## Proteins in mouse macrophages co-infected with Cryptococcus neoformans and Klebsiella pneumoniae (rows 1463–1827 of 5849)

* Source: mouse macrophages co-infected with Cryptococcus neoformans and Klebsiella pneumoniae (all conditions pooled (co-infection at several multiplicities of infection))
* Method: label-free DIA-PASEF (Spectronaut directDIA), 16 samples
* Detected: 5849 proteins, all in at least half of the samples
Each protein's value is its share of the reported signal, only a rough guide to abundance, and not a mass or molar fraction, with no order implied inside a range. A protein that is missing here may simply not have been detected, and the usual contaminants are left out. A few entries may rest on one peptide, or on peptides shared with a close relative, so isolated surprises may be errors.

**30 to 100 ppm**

| Gene name | Matched species |
| --- | --- |
| Aaas | Mus musculus |
| Aarsd1 | Mus musculus |
| Abcb1b | Mus musculus |
| Abhd11 | Mus musculus |
| Acad8 | Mus musculus |
| Acadsb | Mus musculus |
| Acin1 | Mus musculus |
| Acsl3 | Mus musculus |
| Acsl5 | Mus musculus |
| Adgre1 | Mus musculus |
| Afg3l1 | Mus musculus |
| Ahcyl2 | Mus musculus |
| Aip | Mus musculus |
| Akr1b8 | Mus musculus |
| Akr1c13 | Mus musculus |
| Aldh1b1 | Mus musculus |
| Anxa11 | Mus musculus |
| Apip | Mus musculus |
| Apmap | Mus musculus |
| Aqr | Mus musculus |
| Atl3 | Mus musculus |
| Atp5mk | Mus musculus |
| Atp6v1g1 | Mus musculus |
| B4galnt1 | Mus musculus |
| Banf1 | Mus musculus |
| Bccip | Mus musculus |
| Bles03 | Mus musculus |
| Bsg | Mus musculus |
| Btk | Mus musculus |
| Bud31 | Mus musculus |
| Camk2d | Mus musculus |
| Cbr1 | Mus musculus |
| Ccar1 | Mus musculus |
| Ccdc93 | Mus musculus |
| Ccl2 | Mus musculus |
| Cd2ap | Mus musculus |
| Cdk9 | Mus musculus |
| Cebpz | Mus musculus |
| Celf2 | Mus musculus |
| Cep55 | Mus musculus |
| Cers2 | Mus musculus |
| Chchd3 | Mus musculus |
| Chmp3 | Mus musculus |
| Ckap5 | Mus musculus |
| Clip1 | Mus musculus |
| Cmas | Mus musculus |
| Cmc1 | Mus musculus |
| CNA02910 | Cryptococcus neoformans |
| CNA04650 | Cryptococcus neoformans |
| CNB03800 | Cryptococcus neoformans |
| CNC03760 | Cryptococcus neoformans |
| CND00940 | Cryptococcus neoformans |
| CNF02760 | Cryptococcus neoformans |
| CNG01100 | Cryptococcus neoformans |
| CNG03490 | Cryptococcus neoformans |
| CNJ01560 | Cryptococcus neoformans |
| CNM00840 | Cryptococcus neoformans |
| CNM01020 | Cryptococcus neoformans |
| CNM01520 | Cryptococcus neoformans |
| Cnot1 | Mus musculus |
| Cnpy3 | Mus musculus |
| Coa3 | Mus musculus |
| Coasy | Mus musculus |
| Cog7 | Mus musculus |
| Colec12 | Mus musculus |
| Cope | Mus musculus |
| Cops7a | Mus musculus |
| Cpsf1 | Mus musculus |
| Cpsf2 | Mus musculus |
| Cpsf3 | Mus musculus |
| Cryz | Mus musculus |
| Cst3 | Mus musculus |
| Ctbp1 | Mus musculus |
| Ctdspl2 | Mus musculus |
| Cul5 | Mus musculus |
| Cyb5r3 | Mus musculus |
| Czib | Mus musculus |
| Dars2 | Mus musculus |
| Dcaf13 | Mus musculus |
| Dcaf8 | Mus musculus |
| Ddx31 | Mus musculus |
| Ddx54 | Mus musculus |
| Dglucy | Mus musculus |
| Dhrs1 | Mus musculus |
| Dlst | Mus musculus |
| Dnajc11 | Mus musculus |
| Dock8 | Mus musculus |
| Dpf2 | Mus musculus |
| Dpp7 | Mus musculus |
| Dpysl4 | Mus musculus |
| Dynlrb1 | Mus musculus |
| Ech1 | Mus musculus |
| Echdc1 | Mus musculus |
| Eci1 | Mus musculus |
| Eea1 | Mus musculus |
| Eed | Mus musculus |
| Efl1 | Mus musculus |
| Ehd1 | Mus musculus |
| Eif2b1 | Mus musculus |
| Eif3k | Mus musculus |
| Elac2 | Mus musculus |
| Elp1 | Mus musculus |
| Emc2 | Mus musculus |
| Ephx1 | Mus musculus |
| Ethe1 | Mus musculus |
| Exosc10 | Mus musculus |
| Exosc2 | Mus musculus |
| Exosc7 | Mus musculus |
| Exosc8 | Mus musculus |
| Fam162a | Mus musculus |
| Fam98b | Mus musculus |
| Fbxo22 | Mus musculus |
| Fkbp11 | Mus musculus |
| Fkbp8 | Mus musculus |
| Fkbp9 | Mus musculus |
| Fnbp1 | Mus musculus |
| Frg1 | Mus musculus |
| Fxr1 | Mus musculus |
| Gaa | Mus musculus |
| Gak | Mus musculus |
| Galk2 | Mus musculus |
| Galm | Mus musculus |
| Gar1 | Mus musculus |
| Gatad2b | Mus musculus |
| Gba1 | Mus musculus |
| Gclm | Mus musculus |
| Gemin5 | Mus musculus |
| Ggnbp2 | Mus musculus |
| Git1 | Mus musculus |
| Glb1 | Mus musculus |
| Gmfb | Mus musculus |
| Gmppa | Mus musculus |
| Gpx4 | Mus musculus |
| Grwd1 | Mus musculus |
| Gsdmd | Mus musculus |
| Gsk3b | Mus musculus |
| Gss | Mus musculus |
| H2-L | Mus musculus |
| Heatr3 | Mus musculus |
| Hgh1 | Mus musculus |
| Hint2 | Mus musculus |
| Hmox2 | Mus musculus |
| Hnrnph2 | Mus musculus |
| Hnrnpul1 | Mus musculus |
| Huwe1 | Mus musculus |
| Hyi | Mus musculus |
| Ifi35 | Mus musculus |
| Igf2bp3 | Mus musculus |
| Ilkap | Mus musculus |
| Imp4 | Mus musculus |
| Impdh1 | Mus musculus |
| Ipo9 | Mus musculus |
| Itpa | Mus musculus |
| Jpt1 | Mus musculus |
| Jpt2 | Mus musculus |
| Kif2a | Mus musculus |
| Klc4 | Mus musculus |
| Lamtor1 | Mus musculus |
| Larp7 | Mus musculus |
| Lsm12 | Mus musculus |
| Lsm6 | Mus musculus |
| Lsm8 | Mus musculus |
| Lss | Mus musculus |
| Ltv1 | Mus musculus |
| Ly86 | Mus musculus |
| Lzic | Mus musculus |
| Macf1 | Mus musculus |
| Mad2l1 | Mus musculus |
| Maea | Mus musculus |
| Mapk14 | Mus musculus |
| Mef2c | Mus musculus |
| Mix23 | Mus musculus |
| Mob1b/Mob1a | Mus musculus |
| Mrc1 | Mus musculus |
| Mrpl1 | Mus musculus |
| Mrpl13 | Mus musculus |
| Mrpl39 | Mus musculus |
| Mrpl4 | Mus musculus |
| Mrpl40 | Mus musculus |
| Mrpl41 | Mus musculus |
| Mrpl44 | Mus musculus |
| Mrpl46 | Mus musculus |
| Mrpl50 | Mus musculus |
| Mrpl53 | Mus musculus |
| Mrps28 | Mus musculus |
| Msto1 | Mus musculus |
| Mta1 | Mus musculus |
| Mvd | Mus musculus |
| Nabp1/Nabp2 | Mus musculus |
| Nagk | Mus musculus |
| Ncapd2 | Mus musculus |
| Ncbp2 | Mus musculus |
| Ndufa1 | Mus musculus |
| Ndufb5 | Mus musculus |
| Ndufb8 | Mus musculus |
| Ndufs7 | Mus musculus |
| Necap1 | Mus musculus |
| Nek9 | Mus musculus |
| Nemf | Mus musculus |
| Nherf1 | Mus musculus |
| Nif3l1 | Mus musculus |
| Nit2 | Mus musculus |
| Noc4l | Mus musculus |
| Nop14 | Mus musculus |
| Nop9 | Mus musculus |
| Nploc4 | Mus musculus |
| Nptn | Mus musculus |
| Nsun5 | Mus musculus |
| Nt5c2 | Mus musculus |
| Nubp2 | Mus musculus |
| Nup37 | Mus musculus |
| Nup54 | Mus musculus |
| Nup62 | Mus musculus |
| Oasl1 | Mus musculus |
| Otulinl | Mus musculus |
| Pacsin2 | Mus musculus |
| Paf1 | Mus musculus |
| Pafah1b3 | Mus musculus |
| Pcca | Mus musculus |
| Pccb | Mus musculus |
| Pcyt2 | Mus musculus |
| Pdcd5 | Mus musculus |
| Pdcl | Mus musculus |
| Pdha1 | Mus musculus |
| Pdhx | Mus musculus |
| Pdk1 | Mus musculus |
| Pds5a | Mus musculus |
| Pex11b | Mus musculus |
| Pfdn1 | Mus musculus |
| Pgm2 | Mus musculus |
| Pik3ap1 | Mus musculus |
| Pin4 | Mus musculus |
| Pkn1 | Mus musculus |
| Plaa | Mus musculus |
| Pld4 | Mus musculus |
| Plekha2 | Mus musculus |
| Plod1 | Mus musculus |
| Plod3 | Mus musculus |
| Pnkp | Mus musculus |
| Pola1 | Mus musculus |
| Polr1c | Mus musculus |
| Polr1g | Mus musculus |
| Polr2b | Mus musculus |
| Polr2e | Mus musculus |
| Polr2l | Mus musculus |
| Ppig | Mus musculus |
| Ppp1r12a | Mus musculus |
| Ppp3ca | Mus musculus |
| Ppp5c | Mus musculus |
| Prkaa1 | Mus musculus |
| Psmb5 | Mus musculus |
| Psmd8 | Mus musculus |
| Pspc1 | Mus musculus |
| Ptcd3 | Mus musculus |
| Ptpn1 | Mus musculus |
| Pura | Mus musculus |
| Pwp1 | Mus musculus |
| Pycr3 | Mus musculus |
| Rab27a | Mus musculus |
| Rab9a | Mus musculus |
| Rap1b | Mus musculus |
| Rap2c | Mus musculus |
| Rbm28 | Mus musculus |
| Rcc1 | Mus musculus |
| Rdh11 | Mus musculus |
| Renbp | Mus musculus |
| Rfc1 | Mus musculus |
| Rfc5 | Mus musculus |
| Rftn1 | Mus musculus |
| Rhob | Mus musculus |
| Rhog | Mus musculus |
| Rida | Mus musculus |
| Ripk1 | Mus musculus |
| Rnf17 | Mus musculus |
| Rnf213 | Mus musculus |
| rplB | Klebsiella pneumoniae |
| Rps27 | Mus musculus |
| Rps29 | Mus musculus |
| Rptor | Mus musculus |
| Rraga | Mus musculus |
| Rrp9 | Mus musculus |
| Rufy1 | Mus musculus |
| Scarb1 | Mus musculus |
| Sec63 | Mus musculus |
| Sel1l | Mus musculus |
| Sephs1 | Mus musculus |
| Shtn1 | Mus musculus |
| Slc25a1 | Mus musculus |
| Slc25a11 | Mus musculus |
| Slc25a12 | Mus musculus |
| Slc25a24 | Mus musculus |
| Smarca4 | Mus musculus |
| Smu1 | Mus musculus |
| Snap29 | Mus musculus |
| Snx27 | Mus musculus |
| Snx6 | Mus musculus |
| Snx9 | Mus musculus |
| Sod2 | Mus musculus |
| Son | Mus musculus |
| Spcs1 | Mus musculus |
| Spg21 | Mus musculus |
| Sqor | Mus musculus |
| Srp14 | Mus musculus |
| Srpra | Mus musculus |
| Ssr1 | Mus musculus |
| Stam2 | Mus musculus |
| Stk4 | Mus musculus |
| Stoml2 | Mus musculus |
| Swap70 | Mus musculus |
| Swi5 | Mus musculus |
| Taok3 | Mus musculus |
| Tars2 | Mus musculus |
| Tbcb | Mus musculus |
| Tecpr1 | Mus musculus |
| Tgs1 | Mus musculus |
| Thoc1 | Mus musculus |
| Thrap3 | Mus musculus |
| Thumpd3 | Mus musculus |
| Thyn1 | Mus musculus |
| Timm44 | Mus musculus |
| Tlr13 | Mus musculus |
| Tm9sf2 | Mus musculus |
| Tmsb10 | Mus musculus |
| Tnf | Mus musculus |
| Tns3 | Mus musculus |
| Tpx2 | Mus musculus |
| Trip12 | Mus musculus |
| Tsn | Mus musculus |
| Tubgcp2 | Mus musculus |
| tufA | Klebsiella pneumoniae |
| Twf1 | Mus musculus |
| Uba6 | Mus musculus |
| Ubap2 | Mus musculus |
| Ube2g2 | Mus musculus |
| Ube3a | Mus musculus |
| Ubr4 | Mus musculus |
| Ubr5 | Mus musculus |
| Ubxn1 | Mus musculus |
| Uhrf1 | Mus musculus |
| Unc119b | Mus musculus |
| Usp24 | Mus musculus |
| Usp39 | Mus musculus |
| Utp14a | Mus musculus |
| Utp14b | Mus musculus |
| Utp15 | Mus musculus |
| Utp6 | Mus musculus |
| Vac14 | Mus musculus |
| Vamp8 | Mus musculus |
| Vps25 | Mus musculus |
| Vps29 | Mus musculus |
| Vps51 | Mus musculus |
| Was | Mus musculus |
| Washc1 | Mus musculus |
| Wdhd1 | Mus musculus |
| Wdr3 | Mus musculus |
| Wdr6 | Mus musculus |
| Wdr74 | Mus musculus |
| Wdr91 | Mus musculus |
| Wls | Mus musculus |
| Wnk1 | Mus musculus |
| Xpot | Mus musculus |
| Yars2 | Mus musculus |
| Zeb2 | Mus musculus |
| Znf593 | Mus musculus |
| Znrd2 | Mus musculus |